# MRPS35 MRP-S28 domain-containing protein in Gallus gallus

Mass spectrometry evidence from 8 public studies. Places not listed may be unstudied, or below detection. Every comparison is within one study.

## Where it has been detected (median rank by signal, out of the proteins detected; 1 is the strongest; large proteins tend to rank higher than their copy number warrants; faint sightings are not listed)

- DT40 cells — no. 1300 of 5100 (2 studies, 1100 to 1500)
- chondrogenic micromass culture — no. 1600 of 5900 (1 study)
- liver — no. 1700 of 5300 (1 study)
- midbrain — no. 2200 of 5800 (1 study)
- bursa of Fabricius (Gallus gallus with Reticuloendotheliosis virus) — no. 2400 of 5600 (1 study)
- brain — no. 3000 of 6300 (1 study)

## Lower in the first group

- day 15 vs day 1 of chondrogenic culture [chondrogenic micromass cultures from chicken embryonic limb bud chondroprogenitor cells]: 2.1x (n=3)
- day 6 vs day 1 of chondrogenic culture [chondrogenic micromass cultures from chicken embryonic limb bud chondroprogenitor cells]: 2.1x (n=3)

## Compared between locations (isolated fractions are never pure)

- migrasomes (trypsin) vs cell body [Gallus gallus embryo cells]: 1.8x higher (n=2)